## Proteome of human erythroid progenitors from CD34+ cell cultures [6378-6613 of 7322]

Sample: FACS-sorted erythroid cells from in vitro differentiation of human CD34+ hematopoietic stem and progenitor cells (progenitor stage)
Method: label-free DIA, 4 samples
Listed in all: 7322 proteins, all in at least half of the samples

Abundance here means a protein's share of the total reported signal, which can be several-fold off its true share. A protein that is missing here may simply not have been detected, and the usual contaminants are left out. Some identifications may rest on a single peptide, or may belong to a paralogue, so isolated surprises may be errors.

| rank | gene | protein name | abundance (ppm) | detected in |
| --- | --- | --- | --- | --- |
| 6378 | ST3GAL1 | CMP-N-acetylneuraminate-beta-galactosamide-alpha-2,3-sialyltransferase 1 | 5.2 | 4/4 |
| 6379 | ABCG2 | Broad substrate specificity ATP-binding cassette transporter ABCG2 | 5.2 | 4/4 |
| 6380 | VGLL4 | Transcription cofactor vestigial-like protein 4 | 5.2 | 4/4 |
| 6381 | TSC1 | Hamartin | 5.2 | 4/4 |
| 6382 | RNF169 | E3 ubiquitin-protein ligase RNF169 | 5.2 | 4/4 |
| 6383 | HASPIN | Serine/threonine-protein kinase haspin | 5.2 | 4/4 |
| 6384 | SIAH2 | E3 ubiquitin-protein ligase SIAH2 | 5.2 | 4/4 |
| 6385 | MUTYH | Adenine DNA glycosylase | 5.2 | 3/4 |
| 6386 | AGGF1 | Angiogenic factor with G patch and FHA domains 1 | 5.2 | 4/4 |
| 6387 | TRIM58 | E3 ubiquitin-protein ligase TRIM58 | 5.2 | 4/4 |
| 6388 | MSRB2 | Methionine-R-sulfoxide reductase B2, mitochondrial | 5.2 | 4/4 |
| 6389 | BRD9 | Bromodomain-containing protein 9 | 5.2 | 4/4 |
| 6390 | BCAR1 | Breast cancer anti-estrogen resistance protein 1 | 5.2 | 4/4 |
| 6391 | CDAN1 | Codanin-1 | 5.2 | 4/4 |
| 6392 | ZNG1F | Zinc-regulated GTPase metalloprotein activator 1F | 5.2 | 4/4 |
| 6393 | MAP1A | Microtubule-associated protein 1A | 5.1 | 4/4 |
| 6394 | KBTBD4 | Kelch repeat and BTB domain-containing protein 4 | 5.1 | 4/4 |
| 6395 | JOSD1 | Josephin-1 | 5.1 | 4/4 |
| 6396 | TAF9B | Transcription initiation factor TFIID subunit 9B | 5.1 | 3/4 |
| 6397 | MAP3K4 | Mitogen-activated protein kinase kinase kinase 4 | 5.1 | 4/4 |
| 6398 | DIS3L | DIS3-like exonuclease 1 | 5.1 | 4/4 |
| 6399 | IBTK | Inhibitor of Bruton tyrosine kinase | 5.1 | 4/4 |
| 6400 | ZBTB24 | Zinc finger and BTB domain-containing protein 24 | 5.1 | 3/4 |
| 6401 | MXRA7 | Matrix-remodeling-associated protein 7 | 5.1 | 4/4 |
| 6402 | HSCB | Iron-sulfur cluster co-chaperone protein HscB | 5.1 | 4/4 |
| 6403 | RBL2 | Retinoblastoma-like protein 2 | 5.1 | 4/4 |
| 6404 | MGRN1 | E3 ubiquitin-protein ligase MGRN1 | 5.1 | 4/4 |
| 6405 | LIN9 | Protein lin-9 homolog | 5.1 | 4/4 |
| 6406 | MEF2D | Myocyte-specific enhancer factor 2D | 5.1 | 4/4 |
| 6407 | NFKBIE | NF-kappa-B inhibitor epsilon | 5.1 | 4/4 |
| 6408 | RAP1GAP2 | Rap1 GTPase-activating protein 2 | 5.1 | 4/4 |
| 6409 | CTH | Cystathionine gamma-lyase | 5.1 | 4/4 |
| 6410 | ASPM | Abnormal spindle-like microcephaly-associated protein | 5.1 | 4/4 |
| 6411 | BIRC2 | Baculoviral IAP repeat-containing protein 2 | 5.1 | 4/4 |
| 6412 | ZYG11B | Protein zyg-11 homolog B | 5.1 | 4/4 |
| 6413 | MRNIP | MRN complex-interacting protein | 5.1 | 4/4 |
| 6414 | SRCAP | Helicase SRCAP | 5.1 | 4/4 |
| 6415 | TSPYL5 | Testis-specific Y-encoded-like protein 5 | 5.1 | 4/4 |
| 6416 | FXYD5 | FXYD domain-containing ion transport regulator 5 | 5.1 | 4/4 |
| 6417 | REXO1 | RNA exonuclease 1 homolog | 5.1 | 4/4 |
| 6418 | DIPK2A | Divergent protein kinase domain 2A | 5.1 | 4/4 |
| 6419 | SLC12A4 | Solute carrier family 12 member 4 | 5.1 | 4/4 |
| 6420 | TNFRSF8 | Tumor necrosis factor receptor superfamily member 8 | 5.1 | 4/4 |
| 6421 | TEPSIN | AP-4 complex accessory subunit Tepsin | 5.1 | 4/4 |
| 6422 | PTAR1 | Protein prenyltransferase alpha subunit repeat-containing protein 1 | 5.1 | 4/4 |
| 6423 | MED31 | Mediator of RNA polymerase II transcription subunit 31 | 5.1 | 4/4 |
| 6424 | LATS1 | Serine/threonine-protein kinase LATS1 | 5.1 | 4/4 |
| 6425 | GLCE | D-glucuronyl C5-epimerase | 5 | 4/4 |
| 6426 | CENPO | Centromere protein O | 5 | 4/4 |
| 6427 | EPOR | Erythropoietin receptor | 5 | 4/4 |
| 6428 | UBASH3A | Ubiquitin-associated and SH3 domain-containing protein A | 5 | 4/4 |
| 6429 | AMT | Aminomethyltransferase, mitochondrial | 5 | 4/4 |
| 6430 | EP400 | E1A-binding protein p400 | 5 | 4/4 |
| 6431 | CTU1 | Cytoplasmic tRNA 2-thiolation protein 1 | 5 | 4/4 |
| 6432 | ARL4A | ADP-ribosylation factor-like protein 4A | 5 | 4/4 |
| 6433 | ZNF217 | Zinc finger protein 217 | 5 | 4/4 |
| 6434 | CRTC3 | CREB-regulated transcription coactivator 3 | 5 | 4/4 |
| 6435 | TANK | TRAF family member-associated NF-kappa-B activator | 5 | 4/4 |
| 6436 | CENPE | Centromere-associated protein E | 5 | 4/4 |
| 6437 | ZNF526 | Zinc finger protein 526 | 5 | 4/4 |
| 6438 | FAM53B | Protein FAM53B | 5 | 4/4 |
| 6439 | CPTP | Ceramide-1-phosphate transfer protein | 5 | 4/4 |
| 6440 | RARRES2 | Retinoic acid receptor responder protein 2 | 5 | 4/4 |
| 6441 | CLCN4 | H(+)/Cl(-) exchange transporter 4 | 5 | 2/4 |
| 6442 | KCTD18 | BTB/POZ domain-containing protein KCTD18 | 5 | 4/4 |
| 6443 | MROH1 | Maestro heat-like repeat-containing protein family member 1 | 5 | 4/4 |
| 6444 | KDM2B | Lysine-specific demethylase 2B | 5 | 4/4 |
| 6445 | ARHGEF12 | Rho guanine nucleotide exchange factor 12 | 5 | 4/4 |
| 6446 | NF1 | Neurofibromin | 5 | 4/4 |
| 6447 | SLC4A1 | Band 3 anion transport protein | 5 | 4/4 |
| 6448 | PIK3R2 | Phosphatidylinositol 3-kinase regulatory subunit beta | 5 | 4/4 |
| 6449 | NSD1 | Histone-lysine N-methyltransferase, H3 lysine-36 specific | 5 | 4/4 |
| 6450 | OTUD5 | OTU domain-containing protein 5 | 4.9 | 3/4 |
| 6451 | TEC | Tyrosine-protein kinase Tec | 4.9 | 4/4 |
| 6452 | EOGT | EGF domain-specific O-linked N-acetylglucosamine transferase | 4.9 | 4/4 |
| 6453 | FIG4 | Polyphosphoinositide phosphatase | 4.9 | 4/4 |
| 6454 | FAM76A | Protein FAM76A | 4.9 | 4/4 |
| 6455 | SNX22 | Sorting nexin-22 | 4.9 | 4/4 |
| 6456 | KYAT1 | Kynurenine--oxoglutarate transaminase 1 | 4.9 | 4/4 |
| 6457 | PTPRJ | Receptor-type tyrosine-protein phosphatase eta | 4.9 | 4/4 |
| 6458 | YBEY | Endoribonuclease YbeY | 4.9 | 4/4 |
| 6459 | NFIX | Nuclear factor 1 X-type | 4.9 | 4/4 |
| 6460 | LCOR | Ligand-dependent corepressor | 4.9 | 4/4 |
| 6461 | SLC16A7 | Monocarboxylate transporter 2 | 4.9 | 4/4 |
| 6462 | SCAP | Sterol regulatory element-binding protein cleavage-activating protein | 4.9 | 4/4 |
| 6463 | ALAS1 | 5-aminolevulinate synthase, non-specific, mitochondrial | 4.9 | 4/4 |
| 6464 | ANKH | Mineralization regulator ANKH | 4.9 | 3/4 |
| 6465 | MARCHF6 | E3 ubiquitin-protein ligase MARCHF6 | 4.9 | 3/4 |
| 6466 | PYGO2 | Pygopus homolog 2 | 4.9 | 4/4 |
| 6467 | ICA1 | Islet cell autoantigen 1 | 4.9 | 4/4 |
| 6468 | DNAJB2 | DnaJ homolog subfamily B member 2 | 4.9 | 4/4 |
| 6469 | WBP1L | WW domain binding protein 1-like | 4.9 | 4/4 |
| 6470 | ABHD5 | 1-acylglycerol-3-phosphate O-acyltransferase ABHD5 | 4.9 | 4/4 |
| 6471 | ZNF8 | Zinc finger protein 8 | 4.9 | 4/4 |
| 6472 | MAPDA | N6-Methyl-AMP deaminase | 4.9 | 4/4 |
| 6473 | SIVA1 | Apoptosis regulatory protein Siva | 4.9 | 4/4 |
| 6474 | GNB1L | Guanine nucleotide-binding protein subunit beta-like protein 1 | 4.9 | 4/4 |
| 6475 | MMS22L | Protein MMS22-like | 4.8 | 4/4 |
| 6476 | ADCK1 | AarF domain-containing protein kinase 1 | 4.8 | 4/4 |
| 6477 | MPP7 | MAGUK p55 subfamily member 7 | 4.8 | 4/4 |
| 6478 | TRAK2 | Trafficking kinesin-binding protein 2 | 4.8 | 4/4 |
| 6479 | NPAT | Protein NPAT | 4.8 | 4/4 |
| 6480 | RPAP2 | Putative RNA polymerase II subunit B1 CTD phosphatase RPAP2 | 4.8 | 4/4 |
| 6481 | TAF5L | TAF5-like RNA polymerase II p300/CBP-associated factor-associated factor 65 kDa subunit 5L | 4.8 | 4/4 |
| 6482 | ADAM17 | Disintegrin and metalloproteinase domain-containing protein 17 | 4.8 | 4/4 |
| 6483 | CAMSAP1 | Calmodulin-regulated spectrin-associated protein 1 | 4.8 | 4/4 |
| 6484 | NDOR1 | NADPH-dependent diflavin oxidoreductase 1 | 4.8 | 4/4 |
| 6485 | LIN54 | Protein lin-54 homolog | 4.8 | 4/4 |
| 6486 | R3HCC1 | R3H and coiled-coil domain-containing protein 1 | 4.8 | 3/4 |
| 6487 | MTF2 | Metal-response element-binding transcription factor 2 | 4.8 | 4/4 |
| 6488 | RASSF1 | Ras association domain-containing protein 1 | 4.8 | 4/4 |
| 6489 | TMEM87B | Transmembrane protein 87B | 4.8 | 4/4 |
| 6490 | HYCC1 | Hyccin | 4.8 | 4/4 |
| 6491 | ALKBH3 | Alpha-ketoglutarate-dependent dioxygenase alkB homolog 3 | 4.8 | 4/4 |
| 6492 | RHCE/RHD | Blood group Rh(CE) polypeptide | 4.8 | 3/4 |
| 6493 | B4GALT4 | Beta-1,4-galactosyltransferase 4 | 4.8 | 3/4 |
| 6494 | C2CD2L | Phospholipid transfer protein C2CD2L | 4.8 | 3/4 |
| 6495 | LSP1 | Lymphocyte-specific protein 1 | 4.8 | 4/4 |
| 6496 | MFSD14B | Hippocampus abundant transcript-like protein 1 | 4.8 | 4/4 |
| 6497 | FBXL19 | F-box/LRR-repeat protein 19 | 4.8 | 4/4 |
| 6498 | PHAF1 | Phagosome assembly factor 1 | 4.8 | 3/4 |
| 6499 | PEX7 | Peroxisomal targeting signal 2 receptor | 4.8 | 4/4 |
| 6500 | NUBPL | Iron-sulfur cluster transfer protein NUBPL | 4.8 | 4/4 |
| 6501 | MIER3 | Mesoderm induction early response protein 3 | 4.8 | 4/4 |
| 6502 | ODR4 | Protein odr-4 homolog | 4.8 | 4/4 |
| 6503 | PLTP | Phospholipid transfer protein | 4.8 | 4/4 |
| 6504 | CCDC186 | Coiled-coil domain-containing protein 186 | 4.7 | 3/4 |
| 6505 | TSC22D2 | TSC22 domain family protein 2 | 4.7 | 4/4 |
| 6506 | MFHAS1 | Malignant fibrous histiocytoma-amplified sequence 1 | 4.7 | 4/4 |
| 6507 | RAB19 | Ras-related protein Rab-19 | 4.7 | 4/4 |
| 6508 | MARF1 | Meiosis regulator and mRNA stability factor 1 | 4.7 | 4/4 |
| 6509 | PLCXD1 | PI-PLC X domain-containing protein 1 | 4.7 | 4/4 |
| 6510 | XRCC3 | DNA repair protein XRCC3 | 4.7 | 4/4 |
| 6511 | PTPRE | Receptor-type tyrosine-protein phosphatase epsilon | 4.7 | 4/4 |
| 6512 | BRF1 | Transcription factor IIIB 90 kDa subunit | 4.7 | 4/4 |
| 6513 | NDUFA1 | NADH dehydrogenase [ubiquinone] 1 alpha subcomplex subunit 1 | 4.7 | 4/4 |
| 6514 | WDR24 | GATOR2 complex protein WDR24 | 4.7 | 4/4 |
| 6515 | TRAM2 | Translocating chain-associated membrane protein 2 | 4.7 | 4/4 |
| 6516 | OSBPL5 | Oxysterol-binding protein-related protein 5 | 4.7 | 4/4 |
| 6517 | SIGIRR | Single Ig IL-1-related receptor | 4.7 | 4/4 |
| 6518 | PREX1 | Phosphatidylinositol 3,4,5-trisphosphate-dependent Rac exchanger 1 protein | 4.7 | 4/4 |
| 6519 | COA5 | Cytochrome c oxidase assembly factor 5 | 4.7 | 4/4 |
| 6520 | PPTC7 | Protein phosphatase PTC7 homolog | 4.7 | 4/4 |
| 6521 | CHCHD7 | Coiled-coil-helix-coiled-coil-helix domain-containing protein 7 | 4.7 | 3/4 |
| 6522 | EIF2AK3 | Eukaryotic translation initiation factor 2-alpha kinase 3 | 4.7 | 4/4 |
| 6523 | KLHDC3 | Kelch domain-containing protein 3 | 4.7 | 4/4 |
| 6524 | PEX2 | Peroxisome biogenesis factor 2 | 4.7 | 4/4 |
| 6525 | LRRC41 | Isoform of Q15345, Leucine-rich repeat-containing protein 41 | 4.7 | 4/4 |
| 6526 | MBLAC1 | Metallo-beta-lactamase domain-containing protein 1 | 4.7 | 4/4 |
| 6527 | GAB1 | GRB2-associated-binding protein 1 | 4.7 | 4/4 |
| 6528 | CNST | Consortin | 4.7 | 4/4 |
| 6529 | BAIAP2 | BAR/IMD domain-containing adapter protein 2 | 4.7 | 4/4 |
| 6530 | EPC1 | Enhancer of polycomb homolog 1 | 4.7 | 4/4 |
| 6531 | KANK1 | KN motif and ankyrin repeat domain-containing protein 1 | 4.6 | 3/4 |
| 6532 | DGAT1 | Diacylglycerol O-acyltransferase 1 | 4.6 | 4/4 |
| 6533 | CARD8 | Caspase recruitment domain-containing protein 8 | 4.6 | 4/4 |
| 6534 | RFX7 | DNA-binding protein RFX7 | 4.6 | 4/4 |
| 6535 | MSL3 | MSL complex subunit 3 | 4.6 | 4/4 |
| 6536 | TSR3 | 18S rRNA aminocarboxypropyltransferase | 4.6 | 4/4 |
| 6537 | KIAA0513 | Uncharacterized protein KIAA0513 | 4.6 | 3/4 |
| 6538 | ZNF808/ZNF611/ZNF578 | Zinc finger protein 808 | 4.6 | 4/4 |
| 6539 | PDP1 | [Pyruvate dehydrogenase [acetyl-transferring]]-phosphatase 1, mitochondrial | 4.6 | 4/4 |
| 6540 | ADNP2 | Activity-dependent neuroprotector homeobox protein 2 | 4.6 | 4/4 |
| 6541 | PVALB | Parvalbumin alpha | 4.6 | 4/4 |
| 6542 | NAB1 | NGFI-A-binding protein 1 | 4.6 | 2/4 |
| 6543 | TRMT10A | tRNA methyltransferase 10 homolog A | 4.6 | 4/4 |
| 6544 | RSPRY1 | RING finger and SPRY domain-containing protein 1 | 4.6 | 4/4 |
| 6545 | PIEZO1 | Piezo-type mechanosensitive ion channel component 1 | 4.6 | 4/4 |
| 6546 | ALDH3B1 | Aldehyde dehydrogenase family 3 member B1 | 4.6 | 4/4 |
| 6547 | ARL14EP | ARL14 effector protein | 4.6 | 4/4 |
| 6548 | TEX2 | Testis-expressed protein 2 | 4.6 | 4/4 |
| 6549 | C2orf88 | Small membrane A-kinase anchor protein | 4.6 | 4/4 |
| 6550 | B4GALT3 | Beta-1,4-galactosyltransferase 3 | 4.6 | 4/4 |
| 6551 | TNRC18 | Trinucleotide repeat-containing gene 18 protein | 4.6 | 3/4 |
| 6552 | KIF13A | Kinesin-like protein KIF13A | 4.6 | 4/4 |
| 6553 | PHF20L1 | Isoform of A8MW92, PHD finger protein 20-like protein 1 | 4.6 | 4/4 |
| 6554 | FBXW11 | F-box/WD repeat-containing protein 11 | 4.6 | 4/4 |
| 6555 | ITPRIP | Inositol 1,4,5-trisphosphate receptor-interacting protein | 4.6 | 4/4 |
| 6556 | KCTD20 | BTB/POZ domain-containing protein KCTD20 | 4.5 | 3/4 |
| 6557 | DDHD2 | Triacylglycerol hydrolase DDHD2 | 4.5 | 4/4 |
| 6558 | UBR2 | E3 ubiquitin-protein ligase UBR2 | 4.5 | 4/4 |
| 6559 | RNASEL | 2-5A-dependent ribonuclease | 4.5 | 4/4 |
| 6560 | USP12 | Ubiquitin carboxyl-terminal hydrolase 12 | 4.5 | 4/4 |
| 6561 | KLHL11 | Kelch-like protein 11 | 4.5 | 4/4 |
| 6562 | AZI2 | 5-azacytidine-induced protein 2 | 4.5 | 4/4 |
| 6563 | TP53I11 | Isoform of O14683, Tumor protein p53-inducible protein 11 | 4.5 | 3/4 |
| 6564 | MLLT10 | Protein AF-10 | 4.5 | 4/4 |
| 6565 | ARHGAP35 | Rho GTPase-activating protein 35 | 4.5 | 4/4 |
| 6566 | MSRB3 | Methionine-R-sulfoxide reductase B3 | 4.5 | 4/4 |
| 6567 | CARD16 | Caspase recruitment domain-containing protein 16 | 4.5 | 4/4 |
| 6568 | AP4E1 | AP-4 complex subunit epsilon-1 | 4.5 | 4/4 |
| 6569 | MAP3K1 | Mitogen-activated protein kinase kinase kinase 1 | 4.5 | 4/4 |
| 6570 | FAM241A | Uncharacterized protein FAM241A | 4.5 | 4/4 |
| 6571 | NTHL1 | Endonuclease III-like protein 1 | 4.5 | 3/4 |
| 6572 | SLC35F6 | Solute carrier family 35 member F6 | 4.5 | 4/4 |
| 6573 | NABP2 | SOSS complex subunit B1 | 4.5 | 3/4 |
| 6574 | RNF138 | E3 ubiquitin-protein ligase RNF138 | 4.5 | 4/4 |
| 6575 | RELCH | RAB11-binding protein RELCH | 4.5 | 4/4 |
| 6576 | SPIN2A/SPIN2B | Spindlin-2A | 4.5 | 4/4 |
| 6577 | TOPBP1 | DNA topoisomerase 2-binding protein 1 | 4.5 | 4/4 |
| 6578 | ESPL1 | Separin | 4.5 | 4/4 |
| 6579 | PUS7L | Pseudouridylate synthase PUS7L | 4.5 | 4/4 |
| 6580 | CBR4 | 3-oxoacyl-[acyl-carrier-protein] reductase | 4.5 | 4/4 |
| 6581 | CTSF | Cathepsin F | 4.5 | 3/4 |
| 6582 | ITGB7 | Integrin beta-7 | 4.5 | 4/4 |
| 6583 | RNF34 | E3 ubiquitin-protein ligase RNF34 | 4.5 | 4/4 |
| 6584 | FANCA | Fanconi anemia group A protein | 4.5 | 3/4 |
| 6585 | NRDE2 | Nuclear exosome regulator NRDE2 | 4.5 | 4/4 |
| 6586 | CHST11 | Carbohydrate sulfotransferase 11 | 4.4 | 4/4 |
| 6587 | VWF | von Willebrand factor | 4.4 | 4/4 |
| 6588 | POMK | Protein O-mannose kinase | 4.4 | 4/4 |
| 6589 | RAB44 | Ras-related protein Rab-44 | 4.4 | 4/4 |
| 6590 | RNF139 | E3 ubiquitin-protein ligase RNF139 | 4.4 | 3/4 |
| 6591 | BMPR2 | Bone morphogenetic protein receptor type-2 | 4.4 | 4/4 |
| 6592 | SUPT20H | Transcription factor SPT20 homolog | 4.4 | 4/4 |
| 6593 | KAT2A | Histone acetyltransferase KAT2A | 4.4 | 4/4 |
| 6594 | FBXL15 | F-box/LRR-repeat protein 15 | 4.4 | 4/4 |
| 6595 | GPN3 | GPN-loop GTPase 3 | 4.4 | 4/4 |
| 6596 | RNF216 | E3 ubiquitin-protein ligase RNF216 | 4.4 | 3/4 |
| 6597 | FBRS | Probable fibrosin-1 | 4.4 | 4/4 |
| 6598 | MTX3 | Metaxin-3 | 4.4 | 3/4 |
| 6599 | SLC9A1 | Sodium/hydrogen exchanger 1 | 4.4 | 4/4 |
| 6600 | SEMA4C | Semaphorin-4C | 4.4 | 4/4 |
| 6601 | LDHD | Probable D-lactate dehydrogenase, mitochondrial | 4.4 | 4/4 |
| 6602 | NOTCH1 | Neurogenic locus notch homolog protein 1 | 4.4 | 4/4 |
| 6603 | ARG2 | Arginase-2, mitochondrial | 4.4 | 4/4 |
| 6604 | CBL | E3 ubiquitin-protein ligase CBL | 4.4 | 4/4 |
| 6605 | DNAJB14 | DnaJ homolog subfamily B member 14 | 4.4 | 4/4 |
| 6606 | PKN2 | Serine/threonine-protein kinase N2 | 4.4 | 4/4 |
| 6607 | ELF2 | ETS-related transcription factor Elf-2 | 4.4 | 4/4 |
| 6608 | USP22 | Ubiquitin carboxyl-terminal hydrolase 22 | 4.4 | 4/4 |
| 6609 | GOLGA1 | Golgin subfamily A member 1 | 4.4 | 4/4 |
| 6610 | PLCG1 | 1-phosphatidylinositol 4,5-bisphosphate phosphodiesterase gamma-1 | 4.4 | 4/4 |
| 6611 | REST | RE1-silencing transcription factor | 4.4 | 4/4 |
| 6612 | INTS6L | Integrator complex subunit 6-like | 4.3 | 4/4 |
| 6613 | PMM1 | Phosphomannomutase 1 | 4.3 | 4/4 |